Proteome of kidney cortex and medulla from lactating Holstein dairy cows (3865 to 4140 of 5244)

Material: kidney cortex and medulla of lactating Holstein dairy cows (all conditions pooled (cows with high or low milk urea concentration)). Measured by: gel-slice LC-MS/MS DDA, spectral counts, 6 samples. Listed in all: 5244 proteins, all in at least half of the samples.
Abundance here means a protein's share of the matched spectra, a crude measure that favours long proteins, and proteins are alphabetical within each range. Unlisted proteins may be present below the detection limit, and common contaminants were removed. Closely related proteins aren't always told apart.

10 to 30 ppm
GTPase, IMAP family member 1 (A0AAA9SK91)
Immediate early response 3-interacting protein 1 (A0AAF6ZGW1)
Cytochrome c oxidase copper chaperone COX17 (A0ABI0P376)
Acetoacetyl-CoA synthetase (AACS)
acetyl-CoA carboxylase (ACACB)
Acyl-coenzyme A oxidase (ACOX3)
ADAM metallopeptidase domain 22 (ADAM22)
Aldehyde dehydrogenase family 3 member B1 (ALDH3B1)
GDP-Man:Man(3)GlcNAc(2)-PP-Dol alpha-1,2-mannosyltransferase (ALG11)
Alpha-ketoglutarate-dependent dioxygenase alkB homolog 7, mitochondrial (ALKBH7)
AMP deaminase (AMPD2)
Ankyrin repeat domain 13A (ANKRD13A)
Adaptor related protein complex 5 subunit zeta 1 (AP5Z1)
Ovarian and testicular apolipoprotein N (ApoN)
ADP-ribosylation factor-like protein 2-binding protein (ARL2BP)
Calcium-transporting ATPase (ATP2A3)
V-type proton ATPase subunit S1 (ATP6AP1)
V-type proton ATPase 16 kDa proteolipid subunit c (ATP6V0C)
BRCA2 and CDKN1A-interacting protein (BCCIP)
Bcl-2-like protein 1 (BCL2L1)
Beclin-1 (BECN1)
Biogenesis of lysosome-related organelles complex 1 subunit 3 (BLOC1S3)
Biogenesis of lysosome-related organelles complex 1 subunit 5 (BLOC1S5)
BMS1 ribosome biosis factor (BMS1)
BCL2/adenovirus E1B 19 kDa protein-interacting protein 3-like (BNIP3L)
MHC class II DQA2 (BoLA-DQA2)
Bassoon presynaptic cytomatrix protein (BSN)
Chromosome 19 C17orf75 homolog (C19H17orf75)
Chromosome 1 C3orf33 homolog (C1H3orf33)
Voltage-dependent P/Q-type calcium channel subunit alpha (CACNA1A)
Calcium voltage-gated channel auxiliary subunit alpha2delta 1 (CACNA2D1)
Coiled-coil domain containing 28A (CCDC28A)
CD109 antigen (CD109)
Membrane cofactor protein (CD46)
cyclin-dependent kinase (CDK18)
Cyclin-dependent kinase 2 (CDK2)
Mitochondrial intermembrane space import and assembly protein 40 (CHCHD4)
Coiled-coil-helix-coiled-coil-helix domain containing 2 (CHCHD9)
Charged multivesicular body protein 2b (CHMP2B)
Lipid transferase CIDEB (CIDEB)
COX assembly mitochondrial protein homolog (CMC1)
CCHC-type zinc finger nucleic acid binding protein (CNBP)
Conserved oligomeric Golgi complex subunit 2 (COG2)
Conserved oligomeric Golgi complex subunit 3 (COG3)
Atypical kinase COQ8A, mitochondrial (COQ8A)
Cytochrome c oxidase assembly protein COX19 (COX19)
Cytochrome c oxidase subunit 7A1, mitochondrial (COX7A1)
Cleavage and polyadenylation specificity factor subunit 1 (CPSF1)
Cleavage and polyadenylation specificity factor subunit 3 (CPSF3)
Protein cereblon (CRBN)
Cleavage stimulation factor subunit 2 (CSTF2)
Cholesterol side-chain cleavage enzyme, mitochondrial (CYP11A1)
DAZ-associated protein 1 (DAZAP1)
DEP domain containing MTOR interacting protein (DEPTOR)
DLG associated protein 4 (DLGAP4)
Dynein axonemal assembly factor 5 (DNAAF5)
Dynein light chain Tctex-type 1 (DYNLT1)
Eukaryotic translation initiation factor 4E type 2 (EIF4E2)
Ectonucleotide pyrophosphatase/phosphodiesterase family member 5 (ENPP5)
Epsin 2 (EPN2)
Eva-1 homolog B (EVA1B)
Coagulation factor XIII A chain (F13A1)
Fatty-acid amide hydrolase 1 (FAAH)
Fatty acid-binding protein, intestinal (FABP2)
Fas apoptotic inhibitory molecule 1 (FAIM)
Family with sequence similarity 50 member A (FAM50A)
Family with sequence similarity 98 member C (FAM98C)
FBL protein (FBL)
Fetuin-B (FETUB)
Choline/ethanolamine transporter FLVCR2 (FLVCR2)
FLYWCH family member 2 (FLYWCH2)
FYN-binding protein 1 (FYB1)
Galactocerebrosidase (GALC)
Glyceraldehyde-3-phosphate dehydrogenase (GAPDL17)
Glutamyl-tRNA(Gln) amidotransferase subunit B, mitochondrial (GATB)
Glycerophosphodiester phosphodiesterase 1 (GDE1)
Golgi SNAP receptor complex member 2 (GOSR2)
GPI-anchor transamidase component GPAA1 (GPAA1)
G-rich sequence factor 1 (GRSF1)
General transcription factor IIF subunit 2 (GTF2F2)
5-taurinomethyluridine-[tRNA] synthase subunit GTPB3, mitochondrial (GTPBP3)
GTP-binding protein 8 (GTPBP8)
Histone H1.3 (H1-3)
Histone H2B (H2BC3)
Histone H2B (H2BK1)
H6PD protein (H6PD)
Hepatoma-derived growth factor-related protein 2 (HDGFL2)
Hypoxia-inducible factor 1-alpha inhibitor (HIF1AN)
Major histocompatibility complex, class II, DR beta 4 (HLA-DRB4)
Hook microtubule tethering protein 2 (HOOK2)
Very-long-chain 3-oxoacyl-CoA reductase (HSD17B12)
Insulin-like growth factor-binding protein 6 (IGFBP6)
Immunoglobulin superfamily member 10 (IGSF10)
Integrin beta-6 (ITGB6)
Iodotyrosine deiodinase 1 (IYD)
Protein jagunal homolog 1 (JAGN1)
Joining chain of multimeric IgA and IgM (JCHAIN)
Potassium channel tetramerization domain containing 21 (KCTD21)
Kinesin family member 26B (KIF26B)
KIF-binding protein (KIFBP)
Basement membrane-specific heparan sulfate proteoglycan core protein (LAMA1)
Ragulator complex protein LAMTOR4 (LAMTOR4)
Ragulator complex protein LAMTOR5 (LAMTOR5)
Lipopolysaccharide-binding protein (LBP)
Lysocardiolipin acyltransferase 1 (LCLAT1)
LETM1 domain-containing protein 1 (LETMD1)
Serine/threonine-protein kinase LMTK2 (LMTK2)
Low molecular weight phosphotyrosine protein phosphatase (LOC101903026)
ATP binding cassette subfamily C member 4 (LOC132342101)
LOC510193 protein (LOC510193)
Factor VIII intron 22 protein (LOC617475)
Serpin domain-containing protein (LOC786410)
Leucine-rich repeat-containing protein 14 (LRRC14)
Leucine-rich repeat-containing protein 41 (LRRC41)
Volume-regulated anion channel subunit LRRC8A (LRRC8A)
Latexin (LXN)
Mitochondrial assembly of ribosomal large subunit protein 1 (MALSU1)
Microtubule-associated protein 1S (MAP1S)
Membrane-bound acylglycerophosphatidylinositol O-acyltransferase MBOAT7 (MBOAT7)
Mini-chromosome maintenance complex-binding protein (MCMBP)
MGC139150 protein (MGC139150)
Matrix Gla protein (MGP)
Mitochondrial elongation factor 1 (MIEF1)
Multiple inositol polyphosphate phosphatase 1 (MINPP1)
Mitotic spindle positioning (MISP)
MLLT6, PHD finger containing (MLLT6)
Target of rapamycin complex subunit LST8 (MLST8)
ER membrane protein complex subunit 5 (MMGT1)
MOB-like protein phocein (MOBKL3)
Vacuolar fusion protein MON1 homolog A (MON1A)
Mpv17-like protein (MPV17L)
Large ribosomal subunit protein uL23m (MRPL23)
Large ribosomal subunit protein bL27m (MRPL27)
Large ribosomal subunit protein mL42 (MRPL42)
Translation initiation factor IF-3, mitochondrial (MTIF3)
Myotubularin-related protein 10 (MTMR10)
Myotubularin-related protein 9 (MTMR9)
Myeloid differentiation primary response protein MyD88 (MYD88)
Marginal zone B- and B1-cell-specific protein (MZB1)
NADH dehydrogenase [ubiquinone] 1 beta subcomplex subunit 1 (NDUFB1)
Negative elongation factor complex member C/D (NELFCD)
Non-homologous end-joining factor 1 (NHEJ1)
Notchless protein homolog 1 (NLE1)
Nicotinamide riboside kinase 1 (NMRK1)
Nitric oxide synthase 3 (NOS3)
Podocin (NPHS2)
5'-nucleotidase (NT5C3B)
NudC domain-containing protein 1 (NUDCD1)
Bis(5'-nucleosyl)-tetraphosphatase [asymmetrical] (NUDT2)
Nucleoside diphosphate-linked moiety X motif 6 (NUDT6)
Nuclear pore complex protein Nup214 (NUP214)
Nuclear pore complex protein Nup85 (NUP85)
2-oxoglutarate and iron-dependent oxygenase domain-containing protein 3 (OGFOD3)
Oxysterol-binding protein (OSBPL11)
Esterase OVCA2 (OVCA2)
Putative monooxygenase p33MONOX (P33MONOX)
Polyadenylate-binding protein 2 (PABPN1)
Polyadenylate-binding protein-interacting protein 1 (PAIP1)
pantothenate kinase (PANK1)
Par-6 family cell polarity regulator beta (PARD6B)
Presenilin-associated rhomboid-like protein, mitochondrial (PARL)
PCI domain-containing protein 2 (PCID2)
cGMP-dependent 3',5'-cyclic phosphodiesterase (PDE2A)
PDZ and LIM domain protein 3 (PDLIM3)
PDZ and LIM domain protein 4 (PDLIM4)
PDS5 cohesin associated factor B (PDS5B)
Peroxisomal membrane protein 11A (PEX11A)
Putative homeodomain transcription factor 2 (PHTF2)
Phosphatidylinositol glycan anchor biosynthesis class G (PIGG)
1-phosphatidylinositol 4,5-bisphosphate phosphodiesterase beta-1 (PLCB1)
Phospholipase D2 (PLD2)
Pleckstrin homology domain-containing family F member 2 (PLEKHF2)
procollagen-lysine 5-dioxygenase (PLOD3)
Phospholipid phosphatase 3 (PLPP3)
Phospholipid scramblase 2 (PLSCR2)
Plexin domain containing 2 (PLXDC2)
Protein O-glucosyltransferase 1 (POGLUT1)
DNA-directed RNA polymerases I, II, and III subunit RPABC1 (POLR2E)
PTPRF interacting protein alpha 1 (PPFIA1)
PRA1 family protein 2 (PRAF2)
type I protein arginine methyltransferase (PRMT3)
Serine/threonine-protein kinase PRP4 homolog (PRP4K)
ribose-phosphate diphosphokinase (PRPS2)
Protein prune homolog 2 (PRUNE2)
26S proteasome non-ATPase regulatory subunit 10 (PSMD10)
Polypyrimidine tract-binding protein 2 (PTBP2)
Phosphatidylglycerophosphatase and protein-tyrosine phosphatase 1 (PTPMT1)
protein-tyrosine-phosphatase (PTPN12)
protein-tyrosine-phosphatase (PTPRM)
Pseudouridylate synthase 1 homolog (PUS1)
Uncharacterized protein C1orf198 homolog (Q58CU6)
Granulysin/NK-lysin-like protein (Q864L6)
Glutamyl-tRNA(Gln) amidotransferase subunit A, mitochondrial (QRSL1)
Ras-related protein Rab-25 (RAB25)
Ras-related protein Rab-28 (RAB28)
Rap guanine nucleotide exchange factor 4 (RAPGEF4)
Retinoic acid receptor responder protein 2 (RARRES2)
RAS protein activator like 1 (RASAL1)
Ribonucleoprotein PTB-binding 1 (RAVER1)
Histone-binding protein RBBP7 (RBBP7)
Retinol dehydrogenase 10 (RDH10)
Retinol dehydrogenase 5 (RDH5)
Reticulophagy regulator family member 3 (RETREG3)
Rho-related GTP-binding protein RhoC (RHOC)
Rhophilin-2 (RHPN2)
RNA helicase (RIGI)
E3 ubiquitin-protein ligase RNF31 (RNF31)
Large ribosomal subunit protein P2 (RPLP2)
Ribonuclease P protein subunit p30 (RPP30)
Small ribosomal subunit protein uS14 (RPS29)
Regulatory associated protein of MTOR complex 1 (RPTOR)
Serum amyloid A protein (SAA1)
Store-operated calcium entry-associated regulatory factor (SARAF)
Syndecan-2 (SDC2)
Semaphorin-4B (SEMA4B)
Splicing factor 3B subunit 6 (SF3B6)
N-sulfoglucosamine sulfohydrolase (SGSH)
Sex hormone-binding globulin (SHBG)
Src kinase-associated phosphoprotein 2 (SKAP2)
Monocarboxylate transporter 12 (SLC16A12)
Solute carrier family 41 member (SLC41A3)
Slit homolog 2 protein (SLIT2)
SAFB-like transcription modulator (SLTM)
Acid sphingomyelinase-like phosphodiesterase (SMPDL3B)
Single-strand selective monofunctional uracil DNA glycosylase (SMUG1)
U1 small nuclear ribonucleoprotein C (SNRPC)
Sorting nexin-30 (SNX30)
Sorting nexin 7 (SNX7)
SPG11 vesicle trafficking associated, spatacsin (SPG11)
SPINK5 protein (SPINK5)
Spectrin beta chain (SPTBN4)
Signal recognition particle 9 kDa protein (SRP9)
Sulfiredoxin (SRXN1)
FACT complex subunit SSRP1 (SSRP1)
Stonin-1 (STON1)
Syntaxin-11 (STX11)
Syntaxin 18 (STX18)
Formylglycine-generating enzyme (SUMF1)
Transcription elongation factor SPT6 (SUPT6H)
Symplekin (SYMPK)
Antigen peptide transporter 2 (TAP2)
TBC1 domain family member 2A (TBC1D2)
TBC1 domain family member 23 (TBC1D23)
Tubulin-specific chaperone cofactor E-like protein (TBCEL)
T-complex 11 like 1 (TCP11L1)
Thy-1 membrane glycoprotein (THY1)
Bax inhibitor 1 (TMBIM6)
Transmembrane protein 70, mitochondrial (TMEM70)
Transmembrane and immunoglobulin domain-containing protein 1 (TMIGD1)
Mitochondrial import receptor subunit TOM20 homolog (TOMM20)
Tubulin polymerization-promoting protein (TPPP)
Tubulin polymerization-promoting protein family member 3 (TPPP3)
TNF receptor-associated factor (TRAF2)
TNF receptor-associated factor 6 (TRAF6)
Tripartite motif containing 16 (TRIM16)
Tripartite motif containing 5 (TRIM5)
Thyroid receptor-interacting protein 6 (TRIP6)
t-SNARE domain containing 1 (TSNARE1)
Translocator protein (TSPO)
Tetratricopeptide repeat protein 9C (TTC9C)
Tubulin beta-3 chain (TUBB3)
Tubulin gamma complex component 3 (TUBGCP3)
Ubiquitin-conjugating enzyme E2 D2 (UBE2D2)
HECT-type E3 ubiquitin transferase (UBE3C)
Ubiquitin carboxyl-terminal hydrolase (USP46)
Vacuolar ATPase assembly integral membrane protein VMA21 (VMA21)
Vacuolar ATPase assembly protein VMA22 (VMA22)
Vacuolar protein sorting 13 homolog D (VPS13D)
WD repeat-containing protein 18 (WDR18)
WD repeat-containing protein 26 (WDR26)
WW domain-containing oxidoreductase (WWOX)
Pre-mRNA-splicing factor SYF1 (XAB2)
Zinc finger C3HC-type containing 1 (ZC3HC1)
Palmitoyltransferase (ZDHHC13)
Zinc finger protein 445 (ZNF445)
Zinc finger Ran-binding domain-containing protein 2 (ZRANB2)